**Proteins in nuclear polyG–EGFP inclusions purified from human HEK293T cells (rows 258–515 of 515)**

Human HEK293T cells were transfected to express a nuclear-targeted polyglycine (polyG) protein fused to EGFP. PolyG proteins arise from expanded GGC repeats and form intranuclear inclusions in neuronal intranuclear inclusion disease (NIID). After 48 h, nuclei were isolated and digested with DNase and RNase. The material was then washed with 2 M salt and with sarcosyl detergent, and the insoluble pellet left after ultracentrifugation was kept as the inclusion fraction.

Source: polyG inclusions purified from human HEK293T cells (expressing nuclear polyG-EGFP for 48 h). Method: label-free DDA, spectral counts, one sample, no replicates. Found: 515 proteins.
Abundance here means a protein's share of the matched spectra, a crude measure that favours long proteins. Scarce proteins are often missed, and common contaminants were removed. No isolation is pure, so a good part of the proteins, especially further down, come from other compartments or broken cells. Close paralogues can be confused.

258. Citrate synthase, mitochondrial (CS) [O75390] — 1200 ppm
259. Eukaryotic initiation factor 4A-III (EIF4A3) [P38919] — 1200 ppm
260. Y-box-binding protein 1 (YBX1) [P67809] — 1200 ppm
261. Small ribosomal subunit protein eS19 (RPS19) [P39019] — 1200 ppm
262. Transducin beta-like protein 3 (TBL3) [Q12788] — 1200 ppm
263. Protein RRP5 homolog (PDCD11) [Q14690] — 1200 ppm
264. Aspartate--tRNA ligase, mitochondrial (DARS2) [Q6PI48] — 1200 ppm
265. 7SK snRNA methylphosphate capping enzyme (MEPCE) [Q7L2J0] — 1200 ppm
266. Large ribosomal subunit protein eL42 (RPL36A) [P83881] — 1200 ppm
267. Cleavage and polyadenylation specificity factor subunit 7 (CPSF7) [Q8N684] — 1200 ppm
268. 14-3-3 protein epsilon (YWHAE) [P62258] — 1200 ppm
269. Triosephosphate isomerase (TPI1) [P60174] — 1200 ppm
270. Trifunctional enzyme subunit beta, mitochondrial (HADHB) [P55084] — 1200 ppm
271. Peroxisomal multifunctional enzyme type 2 (HSD17B4) [P51659] — 1200 ppm
272. Isocitrate dehydrogenase [NADP], mitochondrial (IDH2) [P48735] — 1200 ppm
273. RNA-binding protein 34 (RBM34) [P42696] — 1200 ppm
274. Probable ATP-dependent RNA helicase DDX28 (DDX28) [Q9NUL7] — 980 ppm
275. Nucleolar protein 6 (NOL6) [Q9H6R4] — 980 ppm
276. Probable ATP-dependent RNA helicase DDX27 (DDX27) [Q96GQ7] — 980 ppm
277. HEAT repeat-containing protein 1 (HEATR1) [Q9H583] — 980 ppm
278. ATP-dependent RNA helicase DDX24 (DDX24) [Q9GZR7] — 980 ppm
279. Serrate RNA effector molecule homolog (SRRT) [Q9BXP5] — 980 ppm
280. Threonine--tRNA ligase, mitochondrial (TARS2) [Q9BW92] — 980 ppm
281. NADH dehydrogenase [ubiquinone] 1 alpha subcomplex assembly factor 3 (NDUFAF3) [Q9BU61] — 980 ppm
282. Cancer-related nucleoside-triphosphatase (NTPCR) [Q9BSD7] — 980 ppm
283. Programmed cell death 6-interacting protein (PDCD6IP) [Q8WUM4] — 980 ppm
284. Zinc finger protein 503 (ZNF503) [Q96F45] — 980 ppm
285. Transportin-1 (TNPO1) [Q92973] — 980 ppm
286. Regulator of nonsense transcripts 1 (UPF1) [Q92900] — 980 ppm
287. Nuclear pore complex protein Nup205 (NUP205) [Q92621] — 980 ppm
288. Nuclear pore complex protein Nup93 (NUP93) [Q8N1F7] — 980 ppm
289. Cell division cycle and apoptosis regulator protein 1 (CCAR1) [Q8IX12] — 980 ppm
290. Cartilage intermediate layer protein 2 (CILP2) [Q8IUL8] — 980 ppm
291. Transcriptional repressor p66-alpha (GATAD2A) [Q86YP4] — 980 ppm
292. Heterochromatin protein 1-binding protein 3 (HP1BP3) [Q5SSJ5] — 980 ppm
293. Alanine--tRNA ligase, mitochondrial (AARS2) [Q5JTZ9] — 980 ppm
294. DBIRD complex subunit ZNF326 (ZNF326) [Q5BKZ1] — 980 ppm
295. Phenylalanine--tRNA ligase alpha subunit (FARSA) [Q9Y285] — 980 ppm
296. RNA-binding protein 28 (RBM28) [Q9NW13] — 980 ppm
297. Serine/threonine-protein phosphatase PP1-beta catalytic subunit (PPP1CB) [P62140] — 980 ppm
298. Nucleolar protein 58 (NOP58) [Q9Y2X3] — 980 ppm
299. Small ribosomal subunit protein uS8 (RPS15A) [P62244] — 980 ppm
300. Tubulin beta-4B chain (TUBB4B) [P68371] — 980 ppm
301. Heterogeneous nuclear ribonucleoprotein H2 (HNRNPH2) [P55795] — 980 ppm
302. Large ribosomal subunit protein eL15 (RPL15) [P61313] — 980 ppm
303. Small ribosomal subunit protein eS24 (RPS24) [P62847] — 980 ppm
304. Cleavage and polyadenylation specificity factor subunit 6 (CPSF6) [Q16630] — 980 ppm
305. Large ribosomal subunit protein eL36 (RPL36) [Q9Y3U8] — 980 ppm
306. Mitochondrial dicarboxylate carrier (SLC25A10) [Q9UBX3] — 980 ppm
307. Myeloid leukemia factor 2 (MLF2) [Q15773] — 980 ppm
308. Spliceosome RNA helicase DDX39B (DDX39B) [Q13838] — 980 ppm
309. Fascin (FSCN1) [Q16658] — 980 ppm
310. Small ribosomal subunit protein uS2m (MRPS2) [Q9Y399] — 980 ppm
311. Eukaryotic translation initiation factor 3 subunit E (EIF3E) [P60228] — 980 ppm
312. Small ribosomal subunit protein uS7 (RPS5) [P46782] — 980 ppm
313. Large ribosomal subunit protein uL15 (RPL27A) [P46776] — 980 ppm
314. Peptidyl-prolyl cis-trans isomerase B (PPIB) [P23284] — 980 ppm
315. Carbonyl reductase [NADPH] 1 (CBR1) [P16152] — 980 ppm
316. Pyruvate dehydrogenase E1 component subunit beta, mitochondrial (PDHB) [P11177] — 980 ppm
317. Monofunctional C1-tetrahydrofolate synthase, mitochondrial (MTHFD1L) [Q6UB35] — 980 ppm
318. C-terminal-binding protein 1 (CTBP1) [Q13363] — 980 ppm
319. Nucleolar complex protein 2 homolog (NOC2L) [Q9Y3T9] — 980 ppm
320. Malonate--CoA ligase ACSF3, mitochondrial (ACSF3) [Q4G176] — 980 ppm
321. ATP-dependent DNA/RNA helicase DHX36 (DHX36) [Q9H2U1] — 980 ppm
322. Phosphomevalonate kinase (PMVK) [Q15126] — 980 ppm
323. Acetyl-CoA acetyltransferase, mitochondrial (ACAT1) [P24752] — 980 ppm
324. CTP synthase 1 (CTPS1) [P17812] — 980 ppm
325. Electron transfer flavoprotein subunit alpha, mitochondrial (ETFA) [P13804] — 980 ppm
326. Ribonuclease inhibitor (RNH1) [P13489] — 980 ppm
327. X-ray repair cross-complementing protein 6 (XRCC6) [P12956] — 980 ppm
328. DNA topoisomerase 1 (TOP1) [P11387] — 980 ppm
329. U1 small nuclear ribonucleoprotein 70 kDa (SNRNP70) [P08621] — 980 ppm
330. ATP-dependent 6-phosphofructokinase, muscle type (PFKM) [P08237] — 980 ppm
331. Profilin-1 (PFN1) [P07737] — 980 ppm
332. Annexin A2 (ANXA2) [P07355] — 980 ppm
333. Glycogen phosphorylase, liver form (PYGL) [P06737] — 980 ppm
334. Large ribosomal subunit protein uL10 (RPLP0) [P05388] — 980 ppm
335. Calpain small subunit 1 (CAPNS1) [P04632] — 980 ppm
336. Phosphoglycerate kinase 1 (PGK1) [P00558] — 980 ppm
337. Core histone macro-H2A.1 (MACROH2A1) [O75367] — 980 ppm
338. H/ACA ribonucleoprotein complex subunit DKC1 (DKC1) [O60832] — 980 ppm
339. 26S proteasome non-ATPase regulatory subunit 3 (PSMD3) [O43242] — 980 ppm
340. Importin subunit beta-1 (KPNB1) [Q14974] — 980 ppm
341. Nuclear valosin-containing protein-like (NVL) [O15381] — 980 ppm
342. Eukaryotic translation initiation factor 3 subunit D (EIF3D) [O15371] — 980 ppm
343. Metastasis-associated protein MTA1 (MTA1) [Q13330] — 980 ppm
344. 14-3-3 protein zeta/delta (YWHAZ) [P63104] — 980 ppm
345. Isoleucine--tRNA ligase, cytoplasmic (IARS1) [P41252] — 980 ppm
346. Cytochrome b-c1 complex subunit 1, mitochondrial (UQCRC1) [P31930] — 980 ppm
347. Spermidine synthase (SRM) [P19623] — 980 ppm
348. Aspartate aminotransferase, mitochondrial (GOT2) [P00505] — 980 ppm
349. Large ribosomal subunit protein uL16 (RPL10) [P27635] — 980 ppm
350. DNA mismatch repair protein Msh6 (MSH6) [P52701] — 980 ppm
351. Serine/arginine-rich splicing factor 2 (SRSF2) [Q01130] — 980 ppm
352. Procollagen-lysine,2-oxoglutarate 5-dioxygenase 1 (PLOD1) [Q02809] — 980 ppm
353. Large ribosomal subunit protein eL18 (RPL18) [Q07020] — 980 ppm
354. Small ribosomal subunit protein uS15 (RPS13) [P62277] — 980 ppm
355. Scaffold attachment factor B2 (SAFB2) [Q14151] — 980 ppm
356. Small ribosomal subunit protein uS13 (RPS18) [P62269] — 980 ppm
357. Bifunctional purine biosynthesis protein ATIC (ATIC) [P31939] — 980 ppm
358. Small nuclear ribonucleoprotein Sm D2 (SNRPD2) [P62316] — 980 ppm
359. Gem-associated protein 4 (GEMIN4) [P57678] — 980 ppm
360. Transitional endoplasmic reticulum ATPase (VCP) [P55072] — 980 ppm
361. Coatomer subunit alpha (COPA) [P53621] — 980 ppm
362. Large ribosomal subunit protein uL1 (RPL10A) [P62906] — 980 ppm
363. Galactokinase (GALK1) [P51570] — 980 ppm
364. SWI/SNF-related matrix-associated actin-dependent regulator of chromatin subfamily A member 4 (SMARCA4) [P51532] — 980 ppm
365. Isocitrate dehydrogenase [NAD] subunit alpha, mitochondrial (IDH3A) [P50213] — 980 ppm
366. Casein kinase I isoform epsilon (CSNK1E) [P49674] — 980 ppm
367. Stress-induced-phosphoprotein 1 (STIP1) [P31948] — 980 ppm
368. Prohibitin 1 (PHB1) [P35232] — 980 ppm
369. Large ribosomal subunit protein eL22 (RPL22) [P35268] — 980 ppm
370. Large ribosomal subunit protein uL13 (RPL13A) [P40429] — 980 ppm
371. Proliferation marker protein Ki-67 (MKI67) [P46013] — 980 ppm
372. 4-trimethylaminobutyraldehyde dehydrogenase (ALDH9A1) [P49189] — 980 ppm
373. Histone H1.10 (H1-10) [Q92522] — 740 ppm
374. SERPINE1 mRNA-binding protein 1 (SERBP1) [Q8NC51] — 740 ppm
375. N-alpha-acetyltransferase 15, NatA auxiliary subunit (NAA15) [Q9BXJ9] — 740 ppm
376. Leucine-rich repeat-containing protein 59 (LRRC59) [Q96AG4] — 740 ppm
377. CUGBP Elav-like family member 1 (CELF1) [Q92879] — 740 ppm
378. DNA-binding protein REPIN1 (REPIN1) [Q9BWE0] — 740 ppm
379. Large ribosomal subunit protein mL38 (MRPL38) [Q96DV4] — 740 ppm
380. Nuclear envelope pore membrane protein POM 121 (POM121) [Q96HA1] — 740 ppm
381. Zinc finger RNA-binding protein (ZFR) [Q96KR1] — 740 ppm
382. Probable rRNA-processing protein EBP2 (EBNA1BP2) [Q99848] — 740 ppm
383. Plakophilin-2 (PKP2) [Q99959] — 740 ppm
384. Nucleolar protein 10 (NOL10) [Q9BSC4] — 740 ppm
385. Probable ATP-dependent RNA helicase DDX23 (DDX23) [Q9BUQ8] — 740 ppm
386. L-xylulose reductase (DCXR) [Q7Z4W1] — 740 ppm
387. Cell cycle and apoptosis regulator protein 2 (CCAR2) [Q8N163] — 740 ppm
388. Large ribosomal subunit protein uL2m (MRPL2) [Q5T653] — 740 ppm
389. Eukaryotic translation initiation factor 4H (EIF4H) [Q15056] — 740 ppm
390. MKI67 FHA domain-interacting nucleolar phosphoprotein (NIFK) [Q9BYG3] — 740 ppm
391. Periodic tryptophan protein 2 homolog (PWP2) [Q15269] — 740 ppm
392. MICOS complex subunit MIC60 (IMMT) [Q16891] — 740 ppm
393. Nucleolar MIF4G domain-containing protein 1 (NOM1) [Q5C9Z4] — 740 ppm
394. RRP12-like protein (RRP12) [Q5JTH9] — 740 ppm
395. G patch domain-containing protein 4 (GPATCH4) [Q5T3I0] — 740 ppm
396. Parafibromin (CDC73) [Q6P1J9] — 740 ppm
397. tRNA (uracil-5-)-methyltransferase homolog A (TRMT2A) [Q8IZ69] — 740 ppm
398. RNA polymerase-associated protein CTR9 homolog (CTR9) [Q6PD62] — 740 ppm
399. Hydroxysteroid dehydrogenase-like protein 2 (HSDL2) [Q6YN16] — 740 ppm
400. Acyl-CoA dehydrogenase family member 11 (ACAD11) [Q709F0] — 740 ppm
401. E3 ubiquitin-protein ligase HUWE1 (HUWE1) [Q7Z6Z7] — 740 ppm
402. Centromere protein V (CENPV) [Q7Z7K6] — 740 ppm
403. SURP and G-patch domain-containing protein 2 (SUGP2) [Q8IX01] — 740 ppm
404. Probable ATP-dependent RNA helicase DHX37 (DHX37) [Q8IY37] — 740 ppm
405. Polymerase delta-interacting protein 3 (POLDIP3) [Q9BY77] — 740 ppm
406. Erlin-2 (ERLIN2) [O94905] — 740 ppm
407. Activity-dependent neuroprotector homeobox protein (ADNP) [Q9H2P0] — 740 ppm
408. Interleukin enhancer-binding factor 2 (ILF2) [Q12905] — 740 ppm
409. Notch homolog 2 N-terminal-like protein C (NOTCH2NLC) [P0DPK4] — 740 ppm
410. V-type proton ATPase catalytic subunit A (ATP6V1A) [P38606] — 740 ppm
411. Alpha-aminoadipic semialdehyde dehydrogenase (ALDH7A1) [P49419] — 740 ppm
412. Succinate--CoA ligase [ADP/GDP-forming] subunit alpha, mitochondrial (SUCLG1) [P53597] — 740 ppm
413. Small ribosomal subunit protein bS21m (MRPS21) [P82921] — 740 ppm
414. 2-oxoglutarate dehydrogenase complex component E1 (OGDH) [Q02218] — 740 ppm
415. Ras GTPase-activating protein-binding protein 1 (G3BP1) [Q13283] — 740 ppm
416. Aminopeptidase B (RNPEP) [Q9H4A4] — 740 ppm
417. PHD finger protein 6 (PHF6) [Q8IWS0] — 740 ppm
418. Ribosome biogenesis protein BRX1 homolog (BRIX1) [Q8TDN6] — 740 ppm
419. Nuclear pore complex protein Nup133 (NUP133) [Q8WUM0] — 740 ppm
420. E3 ubiquitin-protein ligase UHRF1 (UHRF1) [Q96T88] — 740 ppm
421. Chromatin target of PRMT1 protein (CHTOP) [Q9Y3Y2] — 740 ppm
422. Zinc finger protein 638 (ZNF638) [Q14966] — 740 ppm
423. Protein NipSnap homolog 2 (NIPSNAP2) [O75323] — 740 ppm
424. NADH dehydrogenase [ubiquinone] iron-sulfur protein 7, mitochondrial (NDUFS7) [O75251] — 740 ppm
425. Eukaryotic translation initiation factor 3 subunit F (EIF3F) [O00303] — 740 ppm
426. 26S proteasome non-ATPase regulatory subunit 12 (PSMD12) [O00232] — 740 ppm
427. Mitochondrial carrier homolog 2 (MTCH2) [Q9Y6C9] — 740 ppm
428. General transcription factor 3C polypeptide 5 (GTF3C5) [Q9Y5Q8] — 740 ppm
429. Hypoxia up-regulated protein 1 (HYOU1) [Q9Y4L1] — 740 ppm
430. Cyclin-dependent kinase 11A (CDK11A) [Q9UQ88] — 740 ppm
431. Proliferation-associated protein 2G4 (PA2G4) [Q9UQ80] — 740 ppm
432. WD repeat-containing protein 3 (WDR3) [Q9UNX4] — 740 ppm
433. Activator of basal transcription 1 (ABT1) [Q9ULW3] — 740 ppm
434. Midasin (MDN1) [Q9NU22] — 740 ppm
435. RNA-binding protein PNO1 (PNO1) [Q9NRX1] — 740 ppm
436. Muscleblind-like protein 1 (MBNL1) [Q9NR56] — 740 ppm
437. WD repeat-containing protein 26 (WDR26) [Q9H7D7] — 740 ppm
438. 3'-5' RNA helicase YTHDC2 (YTHDC2) [Q9H6S0] — 740 ppm
439. Sentrin-specific protease 3 (SENP3) [Q9H4L4] — 740 ppm
440. Leucine--tRNA ligase, mitochondrial (LARS2) [Q15031] — 740 ppm
441. Multifunctional procollagen lysine hydroxylase and glycosyltransferase LH3 (PLOD3) [O60568] — 740 ppm
442. Delta(14)-sterol reductase LBR (LBR) [Q14739] — 740 ppm
443. Cyclin-dependent kinase 1 (CDK1) [P06493] — 740 ppm
444. Small ribosomal subunit protein eS17 (RPS17) [P08708] — 740 ppm
445. Annexin A5 (ANXA5) [P08758] — 740 ppm
446. Glutathione S-transferase P (GSTP1) [P09211] — 740 ppm
447. Leukotriene A-4 hydrolase (LTA4H) [P09960] — 740 ppm
448. Glucose-6-phosphate 1-dehydrogenase (G6PD) [P11413] — 740 ppm
449. Pyruvate carboxylase, mitochondrial (PC) [P11498] — 740 ppm
450. X-ray repair cross-complementing protein 5 (XRCC5) [P13010] — 740 ppm
451. Small nuclear ribonucleoprotein-associated proteins B and B' (SNRPB) [P14678] — 740 ppm
452. Aldo-keto reductase family 1 member B1 (AKR1B1) [P15121] — 740 ppm
453. Sarcoplasmic/endoplasmic reticulum calcium ATPase 2 (ATP2A2) [P16615] — 740 ppm
454. Tyrosine-protein phosphatase non-receptor type 1 (PTPN1) [P18031] — 740 ppm
455. Large ribosomal subunit protein uL22 (RPL17) [P18621] — 740 ppm
456. Thymidylate kinase (DTYMK) [P23919] — 740 ppm
457. Ribonucleoside-diphosphate reductase large subunit (RRM1) [P23921] — 740 ppm
458. Bromodomain-containing protein 2 (BRD2) [P25440] — 740 ppm
459. Calpain-1 catalytic subunit (CAPN1) [P07384] — 740 ppm
460. Dolichyl-diphosphooligosaccharide--protein glycosyltransferase subunit 1 (RPN1) [P04843] — 740 ppm
461. Ribosome biogenesis protein BMS1 homolog (BMS1) [Q14692] — 740 ppm
462. Heat shock protein beta-1 (HSPB1) [P04792] — 740 ppm
463. Far upstream element-binding protein 3 (FUBP3) [Q96I24] — 740 ppm
464. Lamin-B1 (LMNB1) [P20700] — 740 ppm
465. Peroxiredoxin-2 (PRDX2) [P32119] — 740 ppm
466. Poly(rC)-binding protein 2 (PCBP2) [Q15366] — 740 ppm
467. Insulin-like growth factor 2 mRNA-binding protein 3 (IGF2BP3) [O00425] — 740 ppm
468. Glutamine--tRNA ligase (QARS1) [P47897] — 740 ppm
469. 26S proteasome non-ATPase regulatory subunit 11 (PSMD11) [O00231] — 740 ppm
470. WD repeat-containing protein 46 (WDR46) [O15213] — 740 ppm
471. 17S U2 SnRNP complex component HTATSF1 (HTATSF1) [O43719] — 740 ppm
472. Putative nucleoside diphosphate kinase (NME2P1) [O60361] — 740 ppm
473. Sorting nexin-3 (SNX3) [O60493] — 740 ppm
474. Copine-3 (CPNE3) [O75131] — 740 ppm
475. Ankyrin repeat domain-containing protein 17 (ANKRD17) [O75179] — 740 ppm
476. Fatty acid CoA ligase Acsl3 (ACSL3) [O95573] — 740 ppm
477. Heat shock 70 kDa protein 4L (HSPA4L) [O95757] — 740 ppm
478. Threonine--tRNA ligase 1, cytoplasmic (TARS1) [P26639] — 740 ppm
479. ATP-binding cassette sub-family D member 3 (ABCD3) [P28288] — 740 ppm
480. Elongation factor 1-delta (EEF1D) [P29692] — 740 ppm
481. Peroxiredoxin-6 (PRDX6) [P30041] — 740 ppm
482. Eukaryotic translation initiation factor 4 gamma 2 (EIF4G2) [P78344] — 740 ppm
483. Small ribosomal subunit protein uS5m (MRPS5) [P82675] — 740 ppm
484. Small ribosomal subunit protein uS15m (MRPS15) [P82914] — 740 ppm
485. Small ribosomal subunit protein mS34 (MRPS34) [P82930] — 740 ppm
486. Large ribosomal subunit protein eL19 (RPL19) [P84098] — 740 ppm
487. Serine/arginine-rich splicing factor 3 (SRSF3) [P84103] — 740 ppm
488. RNA-binding protein EWS (EWSR1) [Q01844] — 740 ppm
489. Fragile X messenger ribonucleoprotein 1 (FMR1) [Q06787] — 740 ppm
490. General transcription factor 3C polypeptide 1 (GTF3C1) [Q12789] — 740 ppm
491. Serine/arginine-rich splicing factor 9 (SRSF9) [Q13242] — 740 ppm
492. KRR1 small subunit processome component homolog (KRR1) [Q13601] — 740 ppm
493. Mannosyl-oligosaccharide glucosidase (MOGS) [Q13724] — 740 ppm
494. Nucleolar GTP-binding protein 2 (GNL2) [Q13823] — 740 ppm
495. DNA replication licensing factor MCM6 (MCM6) [Q14566] — 740 ppm
496. Mediator of DNA damage checkpoint protein 1 (MDC1) [Q14676] — 740 ppm
497. Large ribosomal subunit protein eL32 (RPL32) [P62910] — 740 ppm
498. 26S proteasome regulatory subunit 4 (PSMC1) [P62191] — 740 ppm
499. DDB1- and CUL4-associated factor 7 (DCAF7) [P61962] — 740 ppm
500. T-complex protein 1 subunit epsilon (CCT5) [P48643] — 740 ppm
501. DNA-directed RNA polymerase II subunit RPB2 (POLR2B) [P30876] — 740 ppm
502. Guanine nucleotide-binding protein-like 1 (GNL1) [P36915] — 740 ppm
503. DNA mismatch repair protein Msh2 (MSH2) [P43246] — 740 ppm
504. Large ribosomal subunit protein uL18 (RPL5) [P46777] — 740 ppm
505. ATP synthase peripheral stalk subunit OSCP, mitochondrial (ATP5PO) [P48047] — 740 ppm
506. Protein PRRC2A (PRRC2A) [P48634] — 740 ppm
507. Glycogen synthase kinase-3 alpha (GSK3A) [P49840] — 740 ppm
508. Small ubiquitin-related modifier 2 (SUMO2) [P61956] — 740 ppm
509. GMP synthase [glutamine-hydrolyzing] (GMPS) [P49915] — 740 ppm
510. Nuclear pore complex protein Nup98-Nup96 (NUP98) [P52948] — 740 ppm
511. Arginine--tRNA ligase, cytoplasmic (RARS1) [P54136] — 740 ppm
512. UV excision repair protein RAD23 homolog B (RAD23B) [P54727] — 740 ppm
513. Methionine--tRNA ligase, cytoplasmic (MARS1) [P56192] — 740 ppm
514. Ras-related protein Rab-10 (RAB10) [P61026] — 740 ppm
515. E3 ubiquitin-protein ligase ARIH1 (ARIH1) [Q9Y4X5] — 740 ppm